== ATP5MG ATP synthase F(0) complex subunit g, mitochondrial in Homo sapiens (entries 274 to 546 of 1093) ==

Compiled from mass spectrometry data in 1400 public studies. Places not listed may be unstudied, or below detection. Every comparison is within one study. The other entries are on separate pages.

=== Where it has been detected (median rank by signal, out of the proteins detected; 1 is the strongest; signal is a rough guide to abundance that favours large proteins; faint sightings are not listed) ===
H4 neuroglioma cells | #630 of 3500 (1 study)
HMEC-1 cells | #620 of 3300 (1 study)
vertebra | #810 of 5700 (1 study)
A549-ACE2 cells (Homo sapiens with Severe acute respiratory syndrome-related coronavirus) | #810 of 5700 (1 study)
cortical neurons | #500 of 2200 (1 study)
Kasumi-1 cells | #780 of 5200 (2 studies, 710 to 860)
iPSC-derived cardioids | #740 of 4600 (1 study)
iPSC-derived microglia | #760 of 4800 (4 studies, 160 to 1600)
amnion | #500 of 2100 (1 study)
ovary | #660 of 3600 (2 studies, 460 to 860)
MCF7 cells | #750 of 4600 (28 studies, middle half 280 to 1400)
glomerulus | #590 of 2900 (2 studies, 140 to 1100)
peripheral blood leukocytes | #700 of 4100 (1 study)
143B cells | #750 of 4500 (1 study)
hematopoietic stem cells | #660 of 3500 (1 study)
prostate cancer organoids | #940 of 7100 (1 study)
U251 cells | #820 of 5400 (3 studies, 560 to 1700)
femoral artery | #680 of 3600 (1 study)
BT-474 cells | #990 of 7700 (2 studies, 440 to 1500)
3D bone model | #650 of 3300 (1 study)
glomeruli | #710 of 4000 (2 studies, 400 to 1000)
HMC3 cells | #1000 of 8100 (2 studies, 900 to 1100)
colorectal tumor | #730 of 4000 (5 studies, 180 to 1400)
dorsolateral prefrontal cortex | #610 of 2800 (1 study)
T cells | #710 of 3700 (7 studies, 170 to 2400)
SH-SY5Y cells | #1000 of 7500 (12 studies, middle half 610 to 2000)
motor cortex | #650 of 3000 (1 study)
skull | #840 of 5100 (1 study)
brainstem organoids | #650 of 3000 (1 study)
1411H cells | #540 of 2100 (1 study)
intervertebral disc (Homo sapiens with Mycobacterium tuberculosis) | #440 of 1400 (1 study)
paraganglioma | #700 of 3500 (1 study)
HGEK-16 gingival keratinocytes (Homo sapiens with Aggregatibacter aphrophilus with Aggregatibacter actinomycetemcomitans) | #680 of 3300 (1 study)
brown adipocytes | #660 of 3100 (1 study)
cerebral cortex | #880 of 5500 (5 studies, 540 to 1200)
peripheral blood mononuclear cells | #920 of 5900 (5 studies, 120 to 2800)
22Rv1 cells | #850 of 5100 (9 studies, middle half 400 to 1400)
terminal ileum | #470 of 1500 (1 study)
maternal-fetal contact region | #420 of 1200 (1 study)
proximal colon | #480 of 1600 (1 study)
pancreatic duct-like organoids | #790 of 4200 (1 study)
pancreatic ductal adenocarcinoma cells | #460 of 1400 (1 study)
cerebral organoids | #890 of 5400 (9 studies, middle half 490 to 930)
urinary bladder | #820 of 4600 (1 study)
colon submucosa/wall | #670 of 3000 (1 study)
white matter | #620 of 2600 (5 studies, 280 to 1100)
SNU-423 cells | #1000 of 6600 (1 study)
MIA PaCa-2 cells | #880 of 5200 (12 studies, middle half 630 to 1100)
A375 cells | #930 of 5600 (14 studies, middle half 600 to 1600)
NT2 cells | #970 of 6100 (2 studies, 660 to 1300)
peripheral blood AML blasts | #930 of 5500 (1 study)
iPSC-derived skeletal muscle cells | #430 of 1200 (1 study)
SK-OV-3 cells | #830 of 4400 (4 studies, 210 to 2500)
peripheral blood leukemia cells | #940 of 5600 (3 studies, 870 to 980)
embryo | #440 of 1200 (1 study)
LS174T cells | #870 of 4700 (2 studies, 440 to 1300)
colon mucosa | #770 of 3700 (4 studies, 520 to 1100)
kidney | #660 of 2700 (8 studies, middle half 450 to 950)
prefrontal cortex | #900 of 5000 (2 studies, 460 to 1300)
OCI cells | #680 of 2900 (1 study)
gastric cancer cell lines | #1100 of 7500 (1 study)
choroid plexus organoids | #1000 of 6300 (1 study)
HEK293T cells | #950 of 5500 (39 studies, middle half 700 to 1400)
OVCAR-3 cells | #1100 of 7300 (3 studies, 730 to 1400)
VM-Cub-1 cells | #630 of 2400 (1 study)
astrocytes | #820 of 4000 (3 studies, 120 to 1000)
RMG-1 cells | #650 of 2500 (1 study)
A549-ACE2 cells | #950 of 5400 (2 studies, 740 to 1200)
LNCaP AI cells | #1100 of 6700 (1 study)
blood | #760 of 3400 (1 study)
distal colon | #520 of 1600 (1 study)
Huh7 cells (Homo sapiens with MERS coronavirus) | #1100 of 6900 (1 study)
PEO1 cells | #1000 of 6300 (1 study)
embryonic stem cells | #1100 of 7100 (6 studies, 200 to 3700)
HFF-1 cells (Homo sapiens with Human betaherpesvirus 5) | #930 of 5100 (1 study)
prostate cancer cells | #1100 of 7100 (3 studies, 33 to 1900)
BxPC-3 cells | #760 of 3400 (2 studies, 760 to 770)
induced regulatory T cells | #780 of 3500 (1 study)
sonicate fluid | #700 of 2700 (1 study)
WaGa cells (Homo sapiens with Merkel cell polyomavirus) | #860 of 4200 (1 study)
adipocytes | #810 of 3700 (2 studies, 320 to 1300)
EBC-1 cells | #1100 of 7100 (1 study)
glioblastoma tumor | #750 of 3100 (1 study)
C3A cells | #780 of 3400 (1 study)
ME-1 cells | #1000 of 5800 (1 study)
HFF-1 cells | #910 of 4700 (4 studies, 490 to 2100)
D283 Med cells | #1300 of 9600 (1 study)
SF188 cells | #710 of 2800 (1 study)
monocytes (Homo sapiens with Zika virus) | #720 of 2800 (1 study)
Huh-7 Lunet cells | #700 of 2700 (1 study)
PeTa cells | #820 of 3700 (1 study)
SEM cells | #1200 of 8100 (1 study)
nasal epithelium ALI culture (Homo sapiens with Severe acute respiratory syndrome coronavirus 2) | #890 of 4300 (1 study)
DKFZ-BT40 cells | #1000 of 5600 (1 study)
SK-N-BE(2) cells | #1100 of 6600 (2 studies, 310 to 1900)
HEL92.1.7 cells | #1000 of 5800 (1 study)
A549 cells | #1100 of 6300 (28 studies, middle half 730 to 1900)
nasal epithelium ALI culture | #890 of 4300 (1 study)
2102Ep cells | #770 of 3200 (1 study)
kidney organoids | #840 of 3800 (2 studies, 780 to 910)
left atrial appendage | #640 of 2200 (1 study)
HT-1080 cells | #970 of 5000 (5 studies, 340 to 2700)
frontal cortex | #830 of 3700 (5 studies, 310 to 1700)
OCI-AML2 cells | #1000 of 5200 (2 studies, 730 to 1300)
high-grade glioma | #810 of 3500 (2 studies, 440 to 1200)
N/TERT-1 keratinocytes | #1100 of 6900 (1 study)
SD-1 cells | #1100 of 5700 (1 study)
air-liquid interface bronchial epithelial cultures (Homo sapiens with Rhinovirus C) | #610 of 1900 (1 study)
muscle-tendon tissue | #770 of 3000 (1 study)
bone marrow mesenchymal stem cells | #750 of 2900 (2 studies, 700 to 810)
Huh7 xenograft tumor (Homo sapiens with Mus musculus) | #940 of 4400 (1 study)
glioblastoma | #800 of 3200 (7 studies, 350 to 2900)
HepAD38 cells | #940 of 4400 (1 study)
Capan-2 cells | #1000 of 4900 (1 study)
THP-1 macrophages | #980 of 4800 (9 studies, middle half 900 to 1100)
blood platelets | #720 of 2600 (4 studies, 570 to 1400)
iPSC-derived podocytes | #830 of 3400 (1 study)
low-grade serous ovarian cancer cells | #830 of 3400 (1 study)
activated CD4+ T cells | #840 of 3400 (1 study)
SW480 cells | #1200 of 6700 (8 studies, middle half 740 to 1700)
podocytes | #740 of 2700 (2 studies, 720 to 760)
A549 cells (Homo sapiens with Influenza A virus) | #1200 of 7100 (4 studies, 530 to 2000)
THP-1 cells (Homo sapiens with Mycobacterium marinum) | #800 of 3100 (1 study)
SK-HEP-1 cells | #870 of 3600 (1 study)
pelvis | #1100 of 5400 (1 study)
breast tumor | #930 of 4100 (5 studies, 260 to 1400)
SUP-T1 cells | #750 of 2700 (2 studies, 410 to 1100)
NB1 cells | #1300 of 8300 (2 studies, 210 to 2400)
A549-ACE2 cells (Homo sapiens with Severe acute respiratory syndrome coronavirus 2) | #1100 of 5400 (2 studies, 920 to 1200)
skin | #950 of 4200 (6 studies, 120 to 2300)
WM239A cells | #1200 of 7200 (1 study)
SIG-M5 cells | #1100 of 5800 (1 study)
colon | #870 of 3500 (8 studies, middle half 590 to 1000)
MKL-1 cells (Homo sapiens with Merkel cell polyomavirus) | #920 of 3900 (1 study)
colon cancer cells | #1200 of 6100 (1 study)
ML-2 cells | #1100 of 5800 (1 study)
TT cells | #1300 of 8100 (1 study)
adrenal medulla | #730 of 2400 (1 study)
OMM2.5 cells | #860 of 3400 (1 study)
stem cell-derived cardiomyocyte aggregates | #940 of 4000 (1 study)
MUTZ-3 cells | #960 of 4200 (1 study)
HBLAK cells | #740 of 2400 (1 study)
MCF7-TR cells | #530 of 1300 (1 study)
low-density neutrophils | #850 of 3200 (1 study)
CD4+CCR6+ T cells | #1100 of 5000 (1 study)
EOL-1 cells | #1200 of 5900 (1 study)
kidney tubules | #1100 of 5000 (1 study)
HBEC3-KT cells | #1000 of 4600 (1 study)
differentiated SH-SY5Y cells | #550 of 1300 (1 study)
ERα-CALUX cells | #1000 of 4700 (1 study)
organotypic epidermis | #1200 of 6700 (1 study)
Panc-1 cells | #1200 of 6200 (6 studies, 390 to 2300)
endometrial organoids | #500 of 1100 (1 study)
umbilical vein endothelial cells | #1100 of 5400 (5 studies, 260 to 1700)
U2OS cells | #1100 of 4800 (18 studies, middle half 840 to 1600)
OCI-AML5 cells | #1200 of 5900 (1 study)
neural stem cell spheroids | #790 of 2600 (1 study)
A673 cells | #1200 of 5900 (2 studies, 940 to 1400)
RKO cells | #1100 of 5200 (9 studies, middle half 830 to 1400)
pelvis bone marrow | #1100 of 5500 (1 study)
dermis | #780 of 2500 (2 studies, 580 to 970)
astrocytes (Homo sapiens with Human immunodeficiency virus 1 with Severe acute respiratory syndrome coronavirus 2) | #1200 of 5600 (1 study)
PLB-985 cells | #1200 of 5900 (1 study)
786-O cells | #540 of 1200 (2 studies, 83 to 990)
intestinal epithelial cell monolayers | #1200 of 5500 (1 study)
bone marrow mesenchymal stromal cells | #1100 of 4800 (2 studies, 290 to 1900)
ovarian tumor | #1300 of 7300 (3 studies, 140 to 1400)
type 2 skeletal muscle fibers | #680 of 1900 (1 study)
HEK293A cells | #1000 of 4400 (1 study)
UM-UC-3 cells | #1000 of 4100 (2 studies, 850 to 1200)
premotor cortex | #950 of 3700 (1 study)
bronchoalveolar lavage fluid | #1100 of 4600 (1 study)
LN-18 cells | #750 of 2300 (1 study)
PNT1A cells | #1200 of 5300 (1 study)
LS1034 cells | #1400 of 7900 (1 study)
HPNE cells | #1100 of 4900 (1 study)
liver microtissues | #580 of 1300 (1 study)
glioblastoma stem cells | #870 of 2900 (2 studies, 590 to 1100)
UPMM3 cells | #910 of 3200 (1 study)
MKN cells | #760 of 2200 (1 study)
pancreatic tumor epithelium | #900 of 3200 (1 study)
SUM159PT cells | #1200 of 5600 (6 studies, 500 to 4200)
astrocytes (Homo sapiens with Severe acute respiratory syndrome coronavirus 2) | #1200 of 5600 (1 study)
gastric tumor stroma | #640 of 1500 (1 study)
dermal lymphatic endothelial cells | #1100 of 4600 (1 study)
U-87 MG cells | #1200 of 5200 (4 studies, 300 to 1600)
IMR-32 cells | #920 of 3200 (1 study)
valve interstitial cells | #1400 of 7600 (1 study)
tumor pericytes | #1200 of 5600 (1 study)
MM6 cells | #1300 of 5900 (1 study)
MM.1S cells | #1200 of 5600 (8 studies, middle half 520 to 1600)
visceral adipose tissue | #800 of 2400 (2 studies, 670 to 930)
mammary xenograft tumor (Homo sapiens with Mus musculus) | #1500 of 8100 (1 study)
myotubes | #830 of 2500 (3 studies, 300 to 870)
HaCaT cells | #940 of 3200 (8 studies, middle half 690 to 1400)
C1R cells | #780 of 2200 (1 study)
skin-derived mast cells | #1100 of 4100 (1 study)
memory T cells | #1200 of 5500 (1 study)
bone marrow leukemic blasts | #770 of 2200 (1 study)
lentoid bodies | #1600 of 8700 (1 study)
BE(2)-C cells | #1200 of 5400 (2 studies, 250 to 2200)
naive T cells | #1200 of 5400 (1 study)
B cells | #900 of 2900 (3 studies, 830 to 2100)
platelets | #970 of 3300 (6 studies, 380 to 1200)
keratinocytes | #1100 of 4100 (6 studies, 410 to 2300)
SK-N-BE(2)-C cells | #1200 of 4700 (1 study)
vertebra bone marrow | #1200 of 5400 (1 study)
RS4;11 cells | #1300 of 5800 (1 study)
H460 cells | #1200 of 4800 (2 studies, 410 to 1900)
SW1710 cells | #850 of 2500 (1 study)
HCT116 cells | #1200 of 5100 (32 studies, middle half 750 to 1700)
iPSC-derived neuronal cells | #1500 of 7600 (1 study)
bladder cancer cell lines | #1200 of 4900 (1 study)
CD34+ bone marrow cells | #1100 of 4100 (1 study)
UPMD2 cells | #970 of 3200 (1 study)
DLD-1 cells | #1100 of 4200 (8 studies, middle half 900 to 1300)
293T cells (Homo sapiens with Severe acute respiratory syndrome coronavirus 2) | #1500 of 7600 (1 study)
appendix | #780 of 2000 (1 study)
pericytes | #1400 of 6500 (1 study)
GAMG cells | #1400 of 7000 (2 studies, 1400 to 1500)
epidermis | #750 of 1800 (2 studies, 710 to 780)
foreskin fibroblasts | #950 of 3000 (3 studies, 650 to 3600)
sural nerve | #530 of 920 (1 study)
retinal pigment epithelium | #1500 of 7100 (1 study)
iPSC-derived midbrain progenitor cells | #1400 of 6700 (1 study)
iris | #930 of 2800 (1 study)
Mono-Mac-6 cells | #1400 of 6000 (1 study)
cardiac fibroblasts | #880 of 2400 (1 study)
HSMM-C3 cells | #1100 of 4100 (1 study)
neuroblastoma cells | #920 of 2700 (2 studies, 460 to 1400)
gingiva | #680 of 1400 (1 study)
liver spheroids | #1100 of 3700 (2 studies, 240 to 1900)
blood neutrophils | #1100 of 3900 (8 studies, middle half 880 to 1400)
prostate | #910 of 2500 (3 studies, 580 to 990)
KG-1 cells | #1400 of 6000 (1 study)
hTERT-BJ-5ta fibroblasts | #870 of 2300 (1 study)
monocyte-derived dendritic cells | #840 of 2100 (1 study)
CD34+ hematopoietic stem/progenitor cells | #1500 of 7000 (1 study)
coronary artery endothelial cells | #1100 of 3900 (4 studies, 450 to 1200)
KGN cells | #1200 of 4100 (3 studies, 690 to 1300)
JeKo-1 cells | #1400 of 5500 (1 study)
HFE145 cells | #890 of 2400 (1 study)
gastric tumor tissue immune cells | #740 of 1600 (1 study)
NCI-H292 cells | #820 of 2000 (1 study)
B-ALL cells | #780 of 1800 (1 study)
UPMM2 cells | #1000 of 3000 (1 study)
placental villi (Homo sapiens with Zika virus) | #1000 of 3200 (1 study)
SK-N-SH cells | #1100 of 3300 (1 study)
MDA-MB-231 cells | #1300 of 4800 (30 studies, middle half 1100 to 1800)
Huh7 cells (Homo sapiens with Severe acute respiratory syndrome coronavirus 2) | #1400 of 5900 (2 studies, 1300 to 1500)
anus | #930 of 2600 (1 study)
SKM-1 cells | #1400 of 6000 (1 study)
AsPC-1 cells | #1200 of 4000 (3 studies, 1100 to 2100)
SK-N-SH cells (Homo sapiens with Severe acute respiratory syndrome coronavirus 2) | #1300 of 4600 (1 study)
pancreas | #1300 of 4500 (5 studies, 300 to 2900)
iPS cells | #1200 of 3800 (4 studies, 920 to 1600)
endometrial stromal cells | #670 of 1300 (1 study)
293T cells | #1400 of 5400 (2 studies)
lung | #1100 of 3200 (8 studies, middle half 1000 to 1400)
BT-20 cells | #1500 of 6000 (2 studies, 310 to 2600)
craniopharyngioma | #1100 of 3600 (1 study)
lung tumor | #1300 of 4700 (5 studies, 940 to 2100)
Panc 10.05 cells | #1400 of 5500 (1 study)
HPB-ALL cells | #1100 of 3200 (1 study)
ileum | #1100 of 3500 (1 study)
BJ fibroblasts | #960 of 2500 (1 study)
OSU-CLL cells | #560 of 840 (1 study)
PL-21 cells | #1500 of 5700 (1 study)
skin fibroblasts | #1200 of 4100 (8 studies, middle half 660 to 1400)
SeAx cells | #1100 of 3500 (1 study)
monocytes | #1000 of 2900 (4 studies, 670 to 2100)
meninges | #1000 of 2800 (2 studies, 800 to 1200)
LN-229 cells | #1000 of 2900 (1 study)